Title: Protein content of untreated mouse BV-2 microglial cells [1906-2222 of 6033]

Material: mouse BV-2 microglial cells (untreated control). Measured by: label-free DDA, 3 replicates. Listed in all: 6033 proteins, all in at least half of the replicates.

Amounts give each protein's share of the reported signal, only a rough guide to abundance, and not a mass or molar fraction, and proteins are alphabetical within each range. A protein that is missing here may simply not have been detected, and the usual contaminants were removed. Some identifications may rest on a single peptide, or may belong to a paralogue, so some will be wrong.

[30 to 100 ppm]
gene	accession	protein_name
Abt1	Q9QYL7	Activator of basal transcription 1
Acadvl	P50544	Very long-chain specific acyl-CoA dehydrogenase, mitochondrial
Add1	Q9QYC0	Alpha-adducin
Adpgk	Q8VDL4	ADP-dependent glucokinase
Afg3l1	Q920A7	Mitochondrial inner membrane m-AAA protease component AFG3L1
Ak3	Q9WTP7	GTP:AMP phosphotransferase AK3, mitochondrial
Akr7a2	Q8CG76	Aflatoxin B1 aldehyde reductase member 2
Alg8	Q6P8H8	Dolichyl pyrophosphate Glc1Man9GlcNAc2 alpha-1,3-glucosyltransferase
Ankhd1	E9PUR0	Ankyrin repeat and KH domain-containing 1
Ap3s1	Q9DCR2	AP-3 complex subunit sigma-1
Apoo	Q9DCZ4	MICOS complex subunit Mic26
Aqr	Q8CFQ3	RNA helicase aquarius
Arfgap2	Q99K28	ADP-ribosylation factor GTPase-activating protein 2
Arhgef6	F6WMJ3	Rho guanine nucleotide exchange factor 6
Arl1	P61211	ADP-ribosylation factor-like protein 1
Arpc3	Q9JM76	Actin-related protein 2/3 complex subunit 3
Asb6	Q91ZU1	Ankyrin repeat and SOCS box protein 6
Asl	Q91YI0	Argininosuccinate lyase
Atg12	Q9CQY1	Ubiquitin-like protein ATG12
Atg7	Q9D906	Ubiquitin-like modifier-activating enzyme ATG7
Atp5f1c	Q91VR2	ATP synthase F(1) complex subunit gamma, mitochondrial
Atrx	Q61687	Transcriptional regulator ATRX
Auh	Q9JLZ3	Methylglutaconyl-CoA hydratase, mitochondrial
Aurkb	O70126	Aurora kinase B
B4galnt1	Q09200	Beta-1,4 N-acetylgalactosaminyltransferase 1
Babam1	Q3UI43	BRISC and BRCA1-A complex member 1
Banf1	O54962	Barrier-to-autointegration factor
Bcat2	O35855	Branched-chain-amino-acid aminotransferase, mitochondrial
Bin1	O08539	Myc box-dependent-interacting protein 1
Blvrb	Q923D2	Flavin reductase (NADPH)
Brca1	P48754	Breast cancer type 1 susceptibility protein homolog
Btf3l4	Q9CQH7	Transcription factor BTF3 homolog 4
Bud31	Q6PGH1	Protein BUD31 homolog
Cactin	Q9CS00	Splicing factor Cactin
Cadm1	Q8R5M8	Cell adhesion molecule 1
Card9	A2AIV8	Caspase recruitment domain-containing protein 9
Carm1	Q9WVG6	Histone-arginine methyltransferase CARM1
Casp1	P29452	Caspase-1
Casp8	O89110	Caspase-8
Cbx1	P83917	Chromobox protein homolog 1
Ccdc124	Q9D8X2	Coiled-coil domain-containing protein 124
Ccdc22	Q9JIG7	Coiled-coil domain-containing protein 22
Ccdc9	Q8VC31	Coiled-coil domain-containing protein 9
Ccnb1	P24860	G2/mitotic-specific cyclin-B1
Cdk4	P30285	Cyclin-dependent kinase 4
Cdk9	Q99J95	Cyclin-dependent kinase 9
Cds2	Q99L43	Phosphatidate cytidylyltransferase 2
Cebpb	P28033	CCAAT/enhancer-binding protein beta
Celf1	P28659	CUGBP Elav-like family member 1
Cfap20	Q8BTU1	Cilia- and flagella-associated protein 20
Cfl2	P45591	Cofilin-2
Chlsn	Q9CXL3	Cholesin
Cks1b	P61025	Cyclin-dependent kinases regulatory subunit 1
Clpp	O88696	ATP-dependent Clp protease proteolytic subunit, mitochondrial
Clpx	Q9JHS4	ATP-dependent clpX-like chaperone, mitochondrial
Cmss1	Q9CZT6	Protein CMSS1
Cnpy2	Q9QXT0	Protein canopy homolog 2
Commd6	Q3V4B5	COMM domain-containing protein 6
Cops4	O88544	COP9 signalosome complex subunit 4
Cox7c	P17665	Cytochrome c oxidase subunit 7C, mitochondrial
Crnkl1	P63154	Crooked neck-like protein 1
Csk	P41241	Tyrosine-protein kinase CSK
Ctsk	P55097	Cathepsin K
Ctsl	P06797	Procathepsin L
Cul1	Q9WTX6	Cullin-1
Cul3	Q9JLV5	Cullin-3
Cul5	E9PV12	Cullin-5
Cuta	Q9CQ89	Protein CutA
Cwc27	Q3TKY6	Spliceosome-associated protein CWC27 homolog
Cybb	Q61093	NADPH oxidase 2
D030056L22Rik	Q8VCE4	Uncharacterized protein C9orf40 homolog
D8Ertd738e	Q8R1F0	Leydig cell tumor 10 kDa protein homolog
Dap3	Q9ER88	Small ribosomal subunit protein mS29
Dbr1	Q923B1	Lariat debranching enzyme
Dbt	P53395	Lipoamide acyltransferase component of branched-chain alpha-keto acid dehydrogenase complex, mitochondrial
Dctpp1	Q9QY93	dCTP pyrophosphatase 1
Ddx41	Q91VN6	Probable ATP-dependent RNA helicase DDX41
Ddx42	Q810A7	ATP-dependent RNA helicase DDX42
Ddx51	Q6P9R1	ATP-dependent RNA helicase DDX51
Derl1	Q99J56	Derlin-1
Des	P31001	Desmin
Dhodh	O35435	Dihydroorotate dehydrogenase (quinone), mitochondrial
Dimt1	Q9D0D4	Dimethyladenosine transferase
Dmxl1	Q6PNC0	DmX-like protein 1
Dnajc9	Q91WN1	DnaJ homolog subfamily C member 9
Eea1	Q8BL66	Early endosome antigen 1
Eif2b3	B1AUN2	Eukaryotic translation initiation factor 2B, subunit 3
Eml4	Q3UMY5	Echinoderm microtubule-associated protein-like 4
Ensa	P60840	Alpha-endosulfine
Exoc1	Q8R3S6	Exocyst complex component 1
Exoc5	Q3TPX4	Exocyst complex component 5
Faf1	P54731	FAS-associated factor 1
Fam177a1	Q8BR63	Protein FAM177A1
Fam98b	Q80VD1	Protein FAM98B
Fignl1	Q8BPY9	Fidgetin-like protein 1
Fkbp5	Q64378	Peptidyl-prolyl cis-trans isomerase FKBP5
Flii	Q9JJ28	Protein flightless-1 homolog
Fnbp1	A2AQ41	Formin-binding protein 1
Foxred1	Q3TQB2	FAD-dependent oxidoreductase domain-containing protein 1
Gaa	P70699	Lysosomal alpha-glucosidase
Gabarapl2	P60521	Gamma-aminobutyric acid receptor-associated protein-like 2
Gapvd1	Q6PAR5	GTPase-activating protein and VPS9 domain-containing protein 1
Gatad2a	Q8CHY6	Transcriptional repressor p66 alpha
Gatad2b	Q8VHR5	Transcriptional repressor p66-beta
Gcat	O88986	2-amino-3-ketobutyrate coenzyme A ligase, mitochondrial
Gclc	P97494	Glutamate--cysteine ligase catalytic subunit
Gcsh	Q91WK5	Glycine cleavage system H protein, mitochondrial
Glyr1	D3YYT1	Putative oxidoreductase GLYR1
Gmip	Q6PGG2	GEM-interacting protein
Gmpr2	Q99L27	GMP reductase 2
Gnl3l	Q6PGG6	Guanine nucleotide-binding protein-like 3-like protein
Gorasp2	Q99JX3	Golgi reassembly-stacking protein 2
Gpd1l	Q3ULJ0	Glycerol-3-phosphate dehydrogenase 1-like protein
Gphn	A0JNY3	Gephyrin
Gvin1	Q80SU7	Interferon-induced very large GTPase 1
Hadh	Q61425	Hydroxyacyl-coenzyme A dehydrogenase, mitochondrial
Hdhd5	Q91WM2	Haloacid dehalogenase-like hydrolase domain-containing 5
Hexb	P20060	Beta-hexosaminidase subunit beta
Hibadh	Q99L13	3-hydroxyisobutyrate dehydrogenase, mitochondrial
Hibch	Q8QZS1	3-hydroxyisobutyryl-CoA hydrolase, mitochondrial
Hikeshi	Q9DD02	Protein Hikeshi
Hmga2	P52927	High mobility group protein HMGI-C
Hmox2	O70252	Heme oxygenase 2
Hnrnpdl	Q9Z130	Heterogeneous nuclear ribonucleoprotein D-like
Hpcal1	P62748	Hippocalcin-like protein 1
Ibtk	Q6ZPR6	Inhibitor of Bruton tyrosine kinase
Igbp1	Q61249	Immunoglobulin-binding protein 1
Ipo9	Q91YE6	Importin-9
Irgm1	J7NUP1	Immunity-related GTPase family M protein 1
Isoc1	Q91V64	Isochorismatase domain-containing protein 1
Jmjd1c	Q69ZK6	Probable JmjC domain-containing histone demethylation protein 2C
Kif2a	P28740	Kinesin-like protein KIF2A
Klc1	E9Q7C9	Kinesin light chain 1
Kpna1	Q60960	Importin subunit alpha-5
Kri1	F6WIU1	Protein KRI1 homolog
Lactb	Q9EP89	Serine beta-lactamase-like protein LACTB, mitochondrial
Lilrb4a	Q64281	Leukocyte immunoglobulin-like receptor subfamily B member 4A
Lima1	Q9ERG0	LIM domain and actin-binding protein 1
Lpxn	Q99N69	Leupaxin
Lrrc41	Q8K1C9	Leucine-rich repeat-containing protein 41
Lsg1	Q3UM18	Large subunit GTPase 1 homolog
Lsm14a	Q8K2F8	Protein LSM14 homolog A
Lsm3	P62311	U6 snRNA-associated Sm-like protein LSm3
Macf1	F7ACR9	Microtubule-actin cross-linking factor 1
Mak16	Q8BGS0	Protein MAK16 homolog
Mcts2	Q9CQ21	Malignant T-cell-amplified sequence 2
Metap1	Q8BP48	Methionine aminopeptidase 1
Mettl16	Q9CQG2	RNA N(6)-adenosine-methyltransferase METTL16
Mgat1	P27808	Alpha-1,3-mannosyl-glycoprotein 2-beta-N-acetylglucosaminyltransferase
Mix23	Q8R3Q6	Protein MIX23
Mmut	P16332	Methylmalonyl-CoA mutase, mitochondrial
Mphosph10	Q810V0	U3 small nucleolar ribonucleoprotein protein MPP10
Mrpl16	Q99N93	Large ribosomal subunit protein uL16m
Mrpl22	Q8BU88	Large ribosomal subunit protein uL22m
Mrpl24	Q9CQ06	Large ribosomal subunit protein uL24m
Mrpl34	Q99N91	Large ribosomal subunit protein bL34m
Mrpl45	Q9D0Q7	Large ribosomal subunit protein mL45
Mrpl9	Q99N94	Large ribosomal subunit protein bL9m
Mrps17	Q9CQE3	Small ribosomal subunit protein uS17m
Mrps28	Q9CY16	Small ribosomal subunit protein bS1m
Mta1	F8WHY8	Metastasis-associated protein MTA1
Mtarc2	Q922Q1	Mitochondrial amidoxime reducing component 2
Myl12a	Q6ZWQ9	Myosin, light chain 12A, regulatory, non-sarcomeric
Nans	Q99J77	N-acetylneuraminate-9-phosphate synthase
Napa	Q9DB05	Alpha-soluble NSF attachment protein
Ncbp2	Q9CQ49	Nuclear cap-binding protein subunit 2
Ncln	Q8VCM8	BOS complex subunit NCLN
Ndufa10	Q99LC3	NADH dehydrogenase [ubiquinone] 1 alpha subcomplex subunit 10, mitochondrial
Ndufa9	Q9DC69	NADH dehydrogenase [ubiquinone] 1 alpha subcomplex subunit 9, mitochondrial
Ndufb7	Q9CR61	NADH dehydrogenase [ubiquinone] 1 beta subcomplex subunit 7
Ndufs6	P52503	NADH dehydrogenase [ubiquinone] iron-sulfur protein 6, mitochondrial
Ndufs8	Q8K3J1	NADH dehydrogenase [ubiquinone] iron-sulfur protein 8, mitochondrial
Necap2	Q9D1J1	Adaptin ear-binding coat-associated protein 2
Nedd4l	E9PXB7	E3 ubiquitin-protein ligase NEDD4-like
Nenf	Q9CQ45	Neudesin
Nipbl	Q6KCD5	Nipped-B-like protein
Nmral1	Q8K2T1	NmrA-like family domain-containing protein 1
Noc4l	Q8BHY2	Nucleolar complex protein 4 homolog
Nol10	Q5RJG1	Nucleolar protein 10
Nras	P08556	GTPase NRas
Nsdhl	Q9R1J0	Sterol-4-alpha-carboxylate 3-dehydrogenase, decarboxylating
Nt5c	Q9JM14	5'(3')-deoxyribonucleotidase, cytosolic type
Nt5dc2	A0A2I3BR81	5'-nucleotidase domain containing 2
Nufip2	Q5F2E7	FMR1-interacting protein NUFIP2
Nup58	Q8R332	Nucleoporin p58/p45
Oas3	Q8VI93	2'-5'-oligoadenylate synthase 3
Ociad1	Q9CRD0	OCIA domain-containing protein 1
Ogt	Q8CGY8	UDP-N-acetylglucosamine--peptide N-acetylglucosaminyltransferase 110 kDa subunit
Otulin	Q3UCV8	Ubiquitin thioesterase otulin
Papola	Q61183	Poly(A) polymerase alpha
Parp14	Q2EMV9	Protein mono-ADP-ribosyltransferase PARP14
Pclaf	Q9CQX4	PCNA-associated factor
Pdia5	Q921X9	Protein disulfide-isomerase A5
Pex11b	Q9Z210	Peroxisomal membrane protein 11B
Pfdn4	E9Q6U4	Prefoldin subunit 4
Pgam5	Q8BX10	Serine/threonine-protein phosphatase PGAM5, mitochondrial
Pla2g15	Q8VEB4	Lysosomal phospholipase A and acyltransferase
Plpbp	Q9Z2Y8	Pyridoxal phosphate homeostasis protein
Plrg1	Q922V4	Pleiotropic regulator 1
Pold1	P52431	DNA polymerase delta catalytic subunit
Polr1e	Q8K202	DNA-directed RNA polymerase I subunit RPA49
Ppp1r12b	Q8BG95	Protein phosphatase 1 regulatory subunit 12B
Ppp5c	Q60676	Serine/threonine-protein phosphatase 5
Prkcd	P28867	Protein kinase C delta type
Prp4k	Q61136	Serine/threonine-protein kinase PRP4 homolog
Psmd4	O35226	26S proteasome non-ATPase regulatory subunit 4
Psme3ip1	Q91WE2	PSME3-interacting protein
Psmg3	Q9CZH3	Proteasome assembly chaperone 3
Ptcd3	Q14C51	Small ribosomal subunit protein mS39
Ptpmt1	Q66GT5	Phosphatidylglycerophosphatase and protein-tyrosine phosphatase 1
Rab31	Q921E2	Ras-related protein Rab-31
Rab32	Q9CZE3	Ras-related protein Rab-32
Rab35	Q6PHN9	Ras-related protein Rab-35
Rab8b	P61028	Ras-related protein Rab-8B
Rabif	Q91X96	Guanine nucleotide exchange factor MSS4
Ramac	Q9CQY2	RNA guanine-N7 methyltransferase activating subunit
Rap1b	Q99JI6	Ras-related protein Rap-1b
Rap1gds1	E9Q912	Rap1 GTPase-GDP dissociation stimulator 1
Rbm17	Q8JZX4	Splicing factor 45
Rbm7	Q9CQT2	RNA-binding protein 7
Rbpj	P31266	Recombining binding protein suppressor of hairless
Rbx1	P62878	E3 ubiquitin-protein ligase RBX1
Rcl1	Q9JJT0	RNA 3'-terminal phosphate cyclase-like protein
Rexo4	Q6PAQ4	RNA exonuclease 4
Rigi	Q6Q899	Antiviral innate immune response receptor RIG-I
Rnaseh2a	Q9CWY8	Ribonuclease H2 subunit A
Rnaseh2c	Q9CQ18	Ribonuclease H2 subunit C
Rps19bp1	Q8C6B9	Active regulator of SIRT1
Rrp15	Q9CYX7	RRP15-like protein
Rrp1b	Q91YK2	Ribosomal RNA processing protein 1 homolog B
Rsad2	Q8CBB9	S-adenosylmethionine-dependent nucleotide dehydratase RSAD2
Rwdd1	Q9CQK7	RWD domain-containing protein 1
Sap30bp	Q02614	SAP30-binding protein
Scpep1	Q920A5	Retinoid-inducible serine carboxypeptidase
Sdcbp	O08992	Syntenin-1
Sec11c	Q9D8V7	Signal peptidase complex catalytic subunit SEC11C
Sec24c	G3X972	SEC24 related gene family, member C (S. cerevisiae), isoform CRA_a
Sephs1	Q8BH69	Selenide, water dikinase 1
Septin9	Q80UG5	Septin-9
Sh3glb2	Q8R3V5	Endophilin-B2
Sirpa	Q6P6I8	Signal-regulatory protein alpha
Slc27a1	Q60714	Long-chain fatty acid transport protein 1
Smad1	P70340	Mothers against decapentaplegic homolog 1
Smarce1	O54941	SWI/SNF-related matrix-associated actin-dependent regulator of chromatin subfamily E member 1
Smc4	Q8CG47	Structural maintenance of chromosomes protein 4
Smu1	Q3UKJ7	WD40 repeat-containing protein SMU1
Snrpf	P62307	Small nuclear ribonucleoprotein F
Sorl1	O88307	Sortilin-related receptor
Specc1	Q5SXY1	Cytospin-B
Spout1	Q3UHX9	28S rRNA (uridine-N(3))-methyltransferase
Sprtn	G3X912	DNA-dependent metalloprotease SPRTN
Sptlc2	P97363	Serine palmitoyltransferase 2
Srsf11	Q3UIX4	Serine/arginine-rich-splicing factor 11
Ssr3	Q9DCF9	Translocon-associated protein subunit gamma
Stat1	A0A087WSP5	Signal transducer and activator of transcription
Sting1	Q3TBT3	Stimulator of interferon genes protein
Stk3	Q9JI10	Serine/threonine-protein kinase 3
Stk35	Q80ZW0	Serine/threonine-protein kinase 35
Strn	O55106	Striatin
Stx7	O70439	Syntaxin-7
Stxbp1	O08599	Syntaxin-binding protein 1
Supt6h	Q62383	Transcription elongation factor SPT6
Surf4	Q64310	Surfeit locus protein 4
Surf6	P70279	Surfeit locus protein 6
Suz12	Q80U70	Polycomb protein Suz12
Syngr1	O55100	Synaptogyrin-1
Sypl1	O09117	Synaptophysin-like protein 1
Tacc1	F8VQ95	Transforming acidic coiled-coil-containing protein 1
Tapbp	Q9R233	Tapasin
Tfam	P40630	Transcription factor A, mitochondrial
Thoc5	A0A0R4J0J6	THO complex subunit 5 homolog
Timm10	P62073	Mitochondrial import inner membrane translocase subunit Tim10
Tjp2	Q9Z0U1	Tight junction protein 2
Tmed7	D3YZZ5	Transmembrane p24-trafficking protein 7
Tmem11	Q8BK08	Transmembrane protein 11, mitochondrial
Tmem185b	Q8R3R5	Transmembrane protein 185B
Tmem256	Q5F285	Transmembrane protein 256
Tmem41b	Q8K1A5	Transmembrane protein 41B
Tmem70	Q921N7	Transmembrane protein 70, mitochondrial
Tmx3	Q8BXZ1	Protein disulfide-isomerase TMX3
Tom1	O88746	Target of Myb1 membrane trafficking protein
Trip10	Q8CJ53	Cdc42-interacting protein 4
Trip13	Q3UA06	Pachytene checkpoint protein 2 homolog
Trmt10c	Q3UFY8	tRNA methyltransferase 10 homolog C
Trmt6	Q8CE96	tRNA (adenine(58)-N(1))-methyltransferase non-catalytic subunit TRM6
Tsnax	Q9QZE7	Translin-associated protein X
Tsr1	Q5SWD9	Pre-rRNA-processing protein TSR1 homolog
Txndc12	Q9CQU0	Thioredoxin domain-containing protein 12
Txndc9	Q9CQ79	Thioredoxin domain-containing protein 9
Ube2a	Q9Z255	Ubiquitin-conjugating enzyme E2 A
Ube2l6	Q9QZU9	Ubiquitin/ISG15-conjugating enzyme E2 L6
Ufd1	P70362	Ubiquitin recognition factor in ER-associated degradation protein 1
Unc45a	Q99KD5	Protein unc-45 homolog A
Uqcr10	Q8R1I1	Cytochrome b-c1 complex subunit 9
Uqcrh	P99028	Cytochrome b-c1 complex subunit 6, mitochondrial
Uqcrq	Q9CQ69	Cytochrome b-c1 complex subunit 8
Uri1	Q3TLD5	Unconventional prefoldin RPB5 interactor
Usp10	P52479	Ubiquitin carboxyl-terminal hydrolase 10
Usp9x	P70398	Ubiquitin carboxyl-terminal hydrolase 9X
Utp11	Q9CZJ1	Probable U3 small nucleolar RNA-associated protein 11
Utp14a	Q640M1	U3 small nucleolar RNA-associated protein 14 homolog A
Utp20	E9QK83	Small subunit processome component 20 homolog
Utp3	Q9JI13	Something about silencing protein 10
Vac14	Q80WQ2	Protein VAC14 homolog
Vasp	P70460	Vasodilator-stimulated phosphoprotein
Vma12	Q5SYH2	Vacuolar ATPase assembly protein VMA12
Vma22	Q8VE99	Vacuolar ATPase assembly protein VMA22
Vta1	Q9CR26	Vacuolar protein sorting-associated protein VTA1 homolog
Vti1b	O88384	Vesicle transport through interaction with t-SNAREs homolog 1B
Wdr26	Q8C6G8	WD repeat-containing protein 26
Yme1l1	O88967	ATP-dependent zinc metalloprotease YME1L1
Zbed5	B2RPU8	SCAN domain containing 3
Zfyve16	Q80U44	Zinc finger FYVE domain-containing protein 16
Zmpste24	Q80W54	CAAX prenyl protease 1 homolog
Znf219	Q6IQX8	Zinc finger protein 219
Znf326	O88291	DBIRD complex subunit ZNF326
Zranb2	Q9R020	Zinc finger Ran-binding domain-containing protein 2